Title: Human telencephalic organoid neurons and progenitors at day 90, separated by dual-reporter FACS (1 to 427 of 1709)

The organoids were derived from H9 embryonic stem cells. SOX2-EGFP marks their neural progenitors, and a synapsin-1 promoter dTomato reporter marks their neurons. At day 90 the two populations were sorted and their proteomes were compared, with neurons as the test group.

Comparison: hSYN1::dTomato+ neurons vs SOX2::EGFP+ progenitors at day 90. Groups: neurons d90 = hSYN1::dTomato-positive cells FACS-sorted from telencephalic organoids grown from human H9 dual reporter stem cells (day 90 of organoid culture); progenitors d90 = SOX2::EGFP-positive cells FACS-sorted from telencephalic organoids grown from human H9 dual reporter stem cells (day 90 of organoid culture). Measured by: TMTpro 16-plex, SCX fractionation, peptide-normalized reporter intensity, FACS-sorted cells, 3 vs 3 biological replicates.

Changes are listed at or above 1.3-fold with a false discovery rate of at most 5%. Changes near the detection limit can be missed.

Of 5764 proteins tested, 826 were higher and 883 lower in “neurons d90” than in “progenitors d90”.

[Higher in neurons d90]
- ARPP21: 7.2x, 3/3 agree
- SATB2: 5.8x, 3/3 agree
- CAMK2B: 5.3x, 3/3 agree
- SULT4A1: 4.6x, 3/3 agree
- CAMKV: 4x, 3/3 agree
- DYNC1I1: 3.8x, 3/3 agree
- SERPINI1: 3.7x, 3/3 agree
- STMN2: 3.7x, 3/3 agree
- VSNL1: 3.6x, 3/3 agree
- SEZ6L2: 3.5x, 3/3 agree
- SFXN3: 3.4x, 3/3 agree
- ABHD6: 3.3x, 3/3 agree
- ARG2: 3.2x, 3/3 agree
- KIAA0513: 3.2x, 3/3 agree
- ARFGEF3: 3.1x, 3/3 agree
- FABP3: 3.1x, 3/3 agree
- CYRIA: 3.1x, 3/3 agree
- GAP43: 3x, 3/3 agree
- SYN1: 2.9x, 3/3 agree
- DACT1: 2.9x, 3/3 agree
- MAPT: 2.9x, 3/3 agree
- BHLHE22: 2.8x, 3/3 agree
- RNFT2: 2.8x, 3/3 agree
- TCEAL5: 2.8x, 3/3 agree
- PHYHIP: 2.8x, 3/3 agree
- AKAP14: 2.8x, 3/3 agree
- SH3GL3: 2.7x, 3/3 agree
- PLPP6: 2.7x, 3/3 agree
- NEUROD2: 2.7x, 3/3 agree
- DPP6: 2.6x, 3/3 agree
- VSTM2L: 2.6x, 3/3 agree
- SHTN1: 2.6x, 3/3 agree
- TIAM2: 2.6x, 3/3 agree
- GRIA1: 2.6x, 3/3 agree
- GRIA2: 2.6x, 3/3 agree
- CKMT1A: 2.6x, 3/3 agree
- SH3GL2: 2.6x, 3/3 agree
- NSG2: 2.5x, 3/3 agree
- CYCS: 2.5x, 3/3 agree
- NEFM: 2.5x, 3/3 agree
- EPB41L1: 2.5x, 3/3 agree
- LMTK3: 2.5x, 3/3 agree
- PHF20L1: 2.5x, 3/3 agree
- SNCA: 2.5x, 3/3 agree
- JAKMIP1: 2.5x, 3/3 agree
- OCIAD2: 2.5x, 3/3 agree
- HSDL1: 2.4x, 3/3 agree
- CAMK4: 2.4x, 3/3 agree
- BCL11A: 2.4x, 3/3 agree
- ARRB1: 2.4x, 3/3 agree
- PRDM8: 2.4x, 3/3 agree
- PRKCE: 2.4x, 3/3 agree
- CPNE6: 2.4x, 3/3 agree
- ACSL4: 2.4x, 3/3 agree
- ZBTB18: 2.4x, 3/3 agree
- CACNB1: 2.3x, 3/3 agree
- C2CD2L: 2.3x, 3/3 agree
- ATP6V1G2: 2.3x, 3/3 agree
- GLS: 2.3x, 3/3 agree
- GDAP1L1: 2.3x, 3/3 agree
- SNAP91: 2.3x, 3/3 agree
- PKIA: 2.3x, 3/3 agree
- STX7: 2.3x, 3/3 agree
- SORL1: 2.3x, 3/3 agree
- COA7: 2.3x, 3/3 agree
- REEP1: 2.3x, 3/3 agree
- PAK5: 2.3x, 3/3 agree
- HOMER1: 2.3x, 3/3 agree
- CELF3: 2.3x, 3/3 agree
- TMEM35A: 2.3x, 3/3 agree
- RCAN1: 2.2x, 3/3 agree
- ELAVL3: 2.2x, 3/3 agree
- TOMM40L: 2.2x, 3/3 agree
- ELAPOR1: 2.2x, 3/3 agree
- DNM1: 2.2x, 3/3 agree
- AP3B2: 2.2x, 3/3 agree
- ETFRF1: 2.2x, 3/3 agree
- PPP3CB: 2.2x, 3/3 agree
- PDE1A: 2.2x, 3/3 agree
- PLXNA4: 2.2x, 3/3 agree
- GFOD1: 2.1x, 3/3 agree
- MYT1L: 2.1x, 3/3 agree
- KLHL29: 2.1x, 3/3 agree
- PCSK1N: 2.1x, 3/3 agree
- NBEA: 2.1x, 3/3 agree
- PDXP: 2.1x, 3/3 agree
- TRIM46: 2.1x, 3/3 agree
- PRRT2: 2.1x, 3/3 agree
- IDS: 2.1x, 3/3 agree
- PTGES: 2.1x, 3/3 agree
- UQCC6: 2.1x, 3/3 agree
- ACTL6B: 2.1x, 3/3 agree
- SLC25A12: 2.1x, 3/3 agree
- CLVS1: 2x, 3/3 agree
- SHB: 2x, 3/3 agree
- NECAP1: 2x, 3/3 agree
- MYO5A: 2x, 3/3 agree
- CARMIL3: 2x, 3/3 agree
- TP53I11: 2x, 3/3 agree
- TMEM63B: 2x, 3/3 agree
- HDGFL3: 2x, 3/3 agree
- GET1: 2x, 3/3 agree
- TNIK: 2x, 3/3 agree
- GNG2: 2x, 3/3 agree
- UCHL1: 2x, 3/3 agree
- LETM1: 2x, 3/3 agree
- HDHD3: 2x, 3/3 agree
- ABHD10: 2x, 3/3 agree
- VGF: 2x, 3/3 agree
- NAPB: 2x, 3/3 agree
- DNM3: 2x, 3/3 agree
- SYN3: 2x, 3/3 agree
- GLRX: 2x, 3/3 agree
- SRGAP1: 2x, 3/3 agree
- CYLD: 2x, 3/3 agree
- RAB39B: 2x, 3/3 agree
- MAPRE3: 2x, 3/3 agree
- KCTD12: 2x, 3/3 agree
- SYP: 2x, 3/3 agree
- CAMK2A: 2x, 3/3 agree
- RAB3A: 2x, 3/3 agree
- TMOD2: 1.9x, 3/3 agree
- HK1: 1.9x, 3/3 agree
- BRSK1: 1.9x, 3/3 agree
- CEND1: 1.9x, 3/3 agree
- AK1: 1.9x, 3/3 agree
- FAM117B: 1.9x, 3/3 agree
- TBR1: 1.9x, 3/3 agree
- PDF: 1.9x, 3/3 agree
- IRGQ: 1.9x, 3/3 agree
- COTL1: 1.9x, 3/3 agree
- AFAP1: 1.9x, 3/3 agree
- DPY19L1: 1.9x, 3/3 agree
- SLC25A22: 1.9x, 3/3 agree
- KIAA0930: 1.9x, 3/3 agree
- GDAP1: 1.9x, 3/3 agree
- PITPNC1: 1.9x, 3/3 agree
- KHDRBS3: 1.9x, 3/3 agree
- KBTBD6: 1.9x, 3/3 agree
- TOMM22: 1.9x, 3/3 agree
- INA: 1.9x, 3/3 agree
- TUSC3: 1.9x, 3/3 agree
- REEP2: 1.9x, 3/3 agree
- ADRA2A: 1.9x, 3/3 agree
- PPFIA3: 1.9x, 3/3 agree
- SHOC2: 1.9x, 3/3 agree
- TMEM121B: 1.9x, 3/3 agree
- TSPO: 1.9x, 3/3 agree
- PGM2L1: 1.9x, 3/3 agree
- RHBDD2: 1.9x, 3/3 agree
- SLC25A4: 1.9x, 3/3 agree
- FAAH: 1.8x, 3/3 agree
- CRMP1: 1.8x, 3/3 agree
- EEF1A2: 1.8x, 3/3 agree
- THNSL1: 1.8x, 3/3 agree
- RTN3: 1.8x, 3/3 agree
- MACROD2: 1.8x, 3/3 agree
- VDAC3: 1.8x, 3/3 agree
- SV2A: 1.8x, 3/3 agree
- PDE4DIP: 1.8x, 3/3 agree
- CDKN1B: 1.8x, 3/3 agree
- TMSB10: 1.8x, 3/3 agree
- ALDH2: 1.8x, 3/3 agree
- PLA2G15: 1.8x, 3/3 agree
- NDUFB1: 1.8x, 3/3 agree
- TAB3: 1.8x, 3/3 agree
- PLD3: 1.8x, 3/3 agree
- PRKAR2B: 1.8x, 3/3 agree
- VDAC2: 1.8x, 3/3 agree
- NCS1: 1.8x, 3/3 agree
- ATAT1: 1.8x, 3/3 agree
- ASAH1: 1.8x, 3/3 agree
- NCBP2AS2: 1.8x, 3/3 agree
- COL6A3: 1.8x, 3/3 agree
- SLC25A11: 1.8x, 3/3 agree
- DLG4: 1.8x, 3/3 agree
- CORO2B: 1.8x, 3/3 agree
- BZW2: 1.8x, 3/3 agree
- C1QBP: 1.8x, 3/3 agree
- HMGA1: 1.8x, 3/3 agree
- ABCB8: 1.8x, 3/3 agree
- MTCL3: 1.8x, 3/3 agree
- ARL8A: 1.8x, 3/3 agree
- SCG3: 1.8x, 3/3 agree
- PLXNA2: 1.8x, 3/3 agree
- OPA1: 1.8x, 3/3 agree
- NCDN: 1.8x, 3/3 agree
- DNAJC6: 1.8x, 3/3 agree
- HEBP2: 1.8x, 3/3 agree
- STXBP1: 1.8x, 3/3 agree
- CSNK1E: 1.8x, 3/3 agree
- SCRT1: 1.8x, 3/3 agree
- CORO1A: 1.8x, 3/3 agree
- CEP170: 1.8x, 3/3 agree
- PRKACB: 1.8x, 3/3 agree
- MAP2: 1.8x, 3/3 agree
- WDR47: 1.8x, 3/3 agree
- ISLR2: 1.8x, 3/3 agree
- TDG: 1.8x, 3/3 agree
- MANEAL: 1.8x, 3/3 agree
- PIP4P1: 1.8x, 3/3 agree
- MMAA: 1.8x, 3/3 agree
- NDUFS7: 1.8x, 3/3 agree
- RTN1: 1.7x, 3/3 agree
- SLC25A14: 1.7x, 3/3 agree
- GOT2: 1.7x, 3/3 agree
- TIMM8B: 1.7x, 3/3 agree
- TOMM70: 1.7x, 3/3 agree
- NDUFAF4: 1.7x, 3/3 agree
- TRIO: 1.7x, 3/3 agree
- STX1B: 1.7x, 3/3 agree
- CXADR: 1.7x, 3/3 agree
- IDH3A: 1.7x, 3/3 agree

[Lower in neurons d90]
- TACC3: 5.6x, 3/3 agree
- PCLAF: 5.2x, 3/3 agree
- EOMES: 4.8x, 3/3 agree
- HOPX: 4.6x, 3/3 agree
- PBK: 4.5x, 3/3 agree
- TOP2A: 4.2x, 3/3 agree
- AIF1L: 4x, 3/3 agree
- NUSAP1: 3.9x, 3/3 agree
- DLGAP5: 3.9x, 3/3 agree
- UBE2C: 3.8x, 3/3 agree
- SPC25: 3.8x, 3/3 agree
- DACH1: 3.8x, 3/3 agree
- MCM3: 3.7x, 3/3 agree
- MKI67: 3.6x, 3/3 agree
- NDC80: 3.6x, 3/3 agree
- MCM4: 3.6x, 3/3 agree
- HELLS: 3.6x, 3/3 agree
- PCNA: 3.6x, 3/3 agree
- INCENP: 3.6x, 3/3 agree
- MCM5: 3.5x, 3/3 agree
- TPPP3: 3.5x, 3/3 agree
- CCNA2: 3.5x, 3/3 agree
- HSPB1: 3.4x, 3/3 agree
- SOX9: 3.4x, 3/3 agree
- MCM2: 3.4x, 3/3 agree
- DHFR: 3.4x, 3/3 agree
- KIF22: 3.4x, 3/3 agree
- MCM6: 3.3x, 3/3 agree
- SLC1A3: 3.3x, 3/3 agree
- ACBD7: 3.3x, 3/3 agree
- SP1: 3.3x, 3/3 agree
- MCM7: 3.3x, 3/3 agree
- AURKB: 3.3x, 3/3 agree
- CENPT: 3.3x, 3/3 agree
- PPP1R17: 3.3x, 3/3 agree
- GNG5: 3.3x, 3/3 agree
- PRIM2: 3.3x, 3/3 agree
- KIF4A: 3.3x, 3/3 agree
- CRABP1: 3.3x, 3/3 agree
- CHAF1A: 3.2x, 3/3 agree
- GINS3: 3.2x, 3/3 agree
- HDAC1: 3.2x, 3/3 agree
- P4HA1: 3.2x, 3/3 agree
- SMC4: 3.2x, 3/3 agree
- NOS1AP: 3.1x, 3/3 agree
- NUF2: 3.1x, 3/3 agree
- SLC16A1: 3x, 3/3 agree
- ZNF521: 3x, 3/3 agree
- KIF2C: 3x, 3/3 agree
- POLA2: 3x, 3/3 agree
- UHRF1: 3x, 3/3 agree
- VIM: 3x, 3/3 agree
- NES: 3x, 3/3 agree
- SMC2: 3x, 3/3 agree
- POLA1: 3x, 3/3 agree
- SEPTIN10: 2.9x, 3/3 agree
- FANCD2: 2.9x, 3/3 agree
- STXBP6: 2.9x, 3/3 agree
- CREB5: 2.9x, 3/3 agree
- TPX2: 2.9x, 3/3 agree
- CDCA5: 2.8x, 3/3 agree
- ADAM9: 2.8x, 3/3 agree
- ATP1A2: 2.8x, 3/3 agree
- FANCI: 2.8x, 3/3 agree
- KIFC1: 2.8x, 3/3 agree
- CDK1: 2.8x, 3/3 agree
- CDCA7L: 2.8x, 3/3 agree
- PYGL: 2.8x, 3/3 agree
- RRM1: 2.8x, 3/3 agree
- CENPM: 2.8x, 3/3 agree
- TJP2: 2.7x, 3/3 agree
- SALL1: 2.7x, 3/3 agree
- RADX: 2.7x, 3/3 agree
- NECAP2: 2.7x, 3/3 agree
- NCAPH2: 2.7x, 3/3 agree
- ZEB1: 2.7x, 3/3 agree
- CDKN2C: 2.7x, 3/3 agree
- WDHD1: 2.7x, 3/3 agree
- TMT1A: 2.7x, 3/3 agree
- PSMC3IP: 2.7x, 3/3 agree
- NCAPG: 2.7x, 3/3 agree
- TONSL: 2.7x, 3/3 agree
- PDLIM3: 2.7x, 3/3 agree
- SPART: 2.7x, 3/3 agree
- PRIM1: 2.6x, 3/3 agree
- QKI: 2.6x, 3/3 agree
- SEPTIN9: 2.6x, 3/3 agree
- TFAP2C: 2.6x, 3/3 agree
- TIMELESS: 2.6x, 3/3 agree
- MAD2L1: 2.6x, 3/3 agree
- BLM: 2.6x, 3/3 agree
- PAX6: 2.6x, 3/3 agree
- NCAPD3: 2.6x, 3/3 agree
- STK26: 2.6x, 3/3 agree
- TAP1: 2.6x, 3/3 agree
- DIAPH2: 2.6x, 3/3 agree
- AKAP12: 2.6x, 3/3 agree
- NCAPH: 2.6x, 3/3 agree
- KIF15: 2.6x, 3/3 agree
- IQGAP3: 2.6x, 3/3 agree
- CASP7: 2.6x, 3/3 agree
- RACGAP1: 2.6x, 3/3 agree
- KIF11: 2.6x, 3/3 agree
- CASP6: 2.6x, 3/3 agree
- POLD3: 2.6x, 3/3 agree
- NCAPD2: 2.6x, 3/3 agree
- NEDD1: 2.6x, 3/3 agree
- IQGAP2: 2.5x, 3/3 agree
- SALL3: 2.5x, 3/3 agree
- MAGI1: 2.5x, 3/3 agree
- CTNNA1: 2.5x, 3/3 agree
- PLOD2: 2.5x, 3/3 agree
- DUT: 2.5x, 3/3 agree
- IQGAP1: 2.5x, 3/3 agree
- SPC24: 2.5x, 3/3 agree
- SLC2A1: 2.5x, 3/3 agree
- CHEK1: 2.5x, 3/3 agree
- CENPF: 2.5x, 3/3 agree
- NCAPG2: 2.5x, 3/3 agree
- TEAD1: 2.5x, 3/3 agree
- CXXC5: 2.5x, 3/3 agree
- CALD1: 2.5x, 3/3 agree
- SYNM: 2.4x, 3/3 agree
- GAB1: 2.4x, 3/3 agree
- TRIM56: 2.4x, 3/3 agree
- HAT1: 2.4x, 3/3 agree
- CBX2: 2.4x, 3/3 agree
- KIF20A: 2.4x, 3/3 agree
- CHAF1B: 2.4x, 3/3 agree
- FLNA: 2.4x, 3/3 agree
- BSG: 2.4x, 3/3 agree
- TK1: 2.4x, 3/3 agree
- WEE1: 2.4x, 3/3 agree
- SEPTIN2: 2.4x, 3/3 agree
- ATAD2: 2.4x, 3/3 agree
- CA2: 2.3x, 3/3 agree
- LIG1: 2.3x, 3/3 agree
- GFAP: 2.3x, 3/3 agree
- PON2: 2.3x, 3/3 agree
- TRIP6: 2.3x, 3/3 agree
- GINS4: 2.3x, 3/3 agree
- EFHD2: 2.3x, 3/3 agree
- TAPBP: 2.3x, 3/3 agree
- CHD7: 2.3x, 3/3 agree
- ARX: 2.3x, 3/3 agree
- IFI16: 2.3x, 3/3 agree
- PSAT1: 2.3x, 3/3 agree
- NOTCH1: 2.3x, 3/3 agree
- TYMS: 2.3x, 3/3 agree
- TUBB6: 2.3x, 3/3 agree
- SHMT1: 2.3x, 3/3 agree
- GINS1: 2.3x, 3/3 agree
- SNX5: 2.3x, 3/3 agree
- POLD1: 2.3x, 3/3 agree
- TRIM25: 2.3x, 3/3 agree
- GLIPR2: 2.3x, 3/3 agree
- PDLIM5: 2.3x, 3/3 agree
- S100A13: 2.3x, 3/3 agree
- NR2E1: 2.3x, 3/3 agree
- MND1: 2.3x, 3/3 agree
- NOL3: 2.2x, 3/3 agree
- PHGDH: 2.2x, 3/3 agree
- ANXA5: 2.2x, 3/3 agree
- TAGLN2: 2.2x, 3/3 agree
- LACTB2: 2.2x, 3/3 agree
- PIR: 2.2x, 3/3 agree
- FAM114A1: 2.2x, 3/3 agree
- PDZRN3: 2.2x, 3/3 agree
- MRC2: 2.2x, 3/3 agree
- UBE2T: 2.2x, 3/3 agree
- KRT8: 2.2x, 3/3 agree
- RB1: 2.2x, 3/3 agree
- PTN: 2.2x, 3/3 agree
- ATL3: 2.2x, 3/3 agree
- ITGB8: 2.2x, 3/3 agree
- ITGB1: 2.2x, 3/3 agree
- STON1: 2.2x, 3/3 agree
- EFHD1: 2.2x, 3/3 agree
- RP2: 2.2x, 3/3 agree
- ERBIN: 2.1x, 3/3 agree
- KIAA1217: 2.1x, 3/3 agree
- STON2: 2.1x, 3/3 agree
- POLE: 2.1x, 3/3 agree
- TJP1: 2.1x, 3/3 agree
- PTBP1: 2.1x, 3/3 agree
- TBC1D1: 2.1x, 3/3 agree
- BBS1: 2.1x, 3/3 agree
- CDK2: 2.1x, 3/3 agree
- NRAS: 2.1x, 3/3 agree
- CAST: 2.1x, 3/3 agree
- CENPU: 2.1x, 3/3 agree
- HAUS4: 2.1x, 3/3 agree
- EGFR: 2.1x, 3/3 agree
- ANXA6: 2.1x, 3/3 agree
- MAP3K20: 2.1x, 3/3 agree
- ARHGAP12: 2.1x, 3/3 agree
- MTARC1: 2.1x, 3/3 agree
- SCAF11: 2.1x, 3/3 agree
- CALB1: 2.1x, 3/3 agree
- SERPINH1: 2.1x, 3/3 agree
- EPB41L2: 2.1x, 3/3 agree
- PKN2: 2.1x, 3/3 agree
- RHOC: 2.1x, 3/3 agree
- TLN1: 2.1x, 3/3 agree
- RCN1: 2.1x, 3/3 agree
- PRDM16: 2.1x, 3/3 agree
- GULP1: 2.1x, 3/3 agree
- ASPH: 2.1x, 3/3 agree
- POLD2: 2.1x, 3/3 agree
- EPS15: 2.1x, 3/3 agree
- LGALS3: 2.1x, 3/3 agree
- LIMD1: 2.1x, 3/3 agree
- DSN1: 2.1x, 3/3 agree
- EPB41L5: 2.1x, 3/3 agree

Neurons have more of the cortical identity factors SATB2 and BCL11B and of neuronal proteins such as ARPP21, CAMK2B and synapsin-1. Progenitors have more cell-cycle proteins (MKI67, TOP2A, MCMs) and of HOPX, SLC1A3 and SOX9, which are associated with outer radial glia and astroglial progenitors.